# MSMEG_1952 (DNA 3'-5' helicase), Mycolicibacterium smegmatis

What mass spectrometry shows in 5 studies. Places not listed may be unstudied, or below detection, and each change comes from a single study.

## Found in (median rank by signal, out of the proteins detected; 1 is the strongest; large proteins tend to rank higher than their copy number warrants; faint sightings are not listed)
- cultured cells; #1200 of 3600 (5 studies, 600 to 1800)

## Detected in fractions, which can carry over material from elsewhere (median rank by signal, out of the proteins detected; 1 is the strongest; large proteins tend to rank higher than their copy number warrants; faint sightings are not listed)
- cultured cells, ribosomes; #290 of 3100 (1 study)

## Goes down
- ΔaltRP deletion vs ΔaltRP complemented with the altRP operon, zinc-limited [ribosomes purified by sucrose cushion from Mycolicibacterium smegmatis mc2155 cultured in Sauton's medium without zinc supplementation]: 2.1x (n=5)